## Eicosanoids and related lipids in human serum before aspirin treatment

For serum, blood from healthy adults was left to clot for 15 to 30 minutes before centrifugation. During clotting, activated platelets make and release lipid mediators. These baseline samples precede a week of daily aspirin, a cyclooxygenase inhibitor, and were profiled by a targeted LC-MS/MS lipid mediator assay.

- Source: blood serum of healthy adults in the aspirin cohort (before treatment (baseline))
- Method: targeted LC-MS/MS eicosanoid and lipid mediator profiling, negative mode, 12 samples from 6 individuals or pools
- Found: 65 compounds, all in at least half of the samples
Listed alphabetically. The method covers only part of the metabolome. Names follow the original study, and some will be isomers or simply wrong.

- 11,12-DiHETrE
- 12,13-DiHOME
- 12-HETE or 8-HETE
- 13-HOTrE
- 13-OxoODE
- 14,15-DiHETrE
- 14,15-EET
- 15-deoxy-PGJ2
- 15-HETE
- 16-HETE
- 17,18-DiHETE
- 18-HEPE
- 18-HETE
- 19-HETE
- 20-HETE
- 22-HDoHE
- 5,6-EET
- 5-HETE
- 9,10-DiHOME
- 9-HOTrE
- 9-HpODE
- Adrenic acid
- alpha-Linolenic acid
- Arachidonic acid
- Cholic acid
- Deoxycholic acid
- DHA
- Dihomo-gamma-linolenic acid
- Docosapentaenoic acid
- DPA
- EPA
- gamma-Linolenic acid
- Glycocholic acid
- Glycodeoxycholic acid
- HHTrE
- HpODE
- Linoleic acid
- LPC 0:0/18:2
- LPC 0:0/20:4
- LPC 0:0/20:5
- LPC 0:0/22:5
- LPC 0:0/22:6
- LPC 18:2/0:0
- LPC 20:4/0:0
- LPC 20:5/0:0
- LPC 22:5/0:0
- LPC 22:6/0:0
- LPE 0:0/16:0
- LPE 0:0/18:1
- LPE 0:0/18:2
- LPE 0:0/20:4
- LPE 0:0/20:5
- LPE 0:0/22:6
- LPE 16:0/0:0
- LPE 18:1/0:0
- LPE 18:2/0:0
- LPE 20:4/0:0
- LPE 20:5/0:0
- LPE 22:6/0:0
- LTB4 or 12-epi-LTB4
- Oleic acid
- Palmitic acid
- PGE2
- S1P
- TXB2

Platelet cyclooxygenase and 12-lipoxygenase products such as TXB2, HHTrE and 12-HETE are formed largely during clotting in the tube, so their serum levels reflect ex vivo platelet activity rather than circulating levels. The panel also includes free fatty acids, lysophospholipids, bile acids and sphingosine-1-phosphate. The 12 samples come from only 6 people, so they are not independent individuals.